Danio rerio Mitofusin 1b (mfn1b)

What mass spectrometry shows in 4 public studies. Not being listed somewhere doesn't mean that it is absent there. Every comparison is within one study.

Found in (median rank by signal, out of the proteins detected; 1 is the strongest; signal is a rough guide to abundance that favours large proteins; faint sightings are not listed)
- gastrointestinal tract — no. 590 of 1700 (1 study)
- ventricle — no. 1500 of 5000 (1 study)
- sperm — no. 1600 of 4700 (1 study)
- atrium — no. 1900 of 5300 (1 study)
- larval trunk — no. 3800 of 5700 (1 study)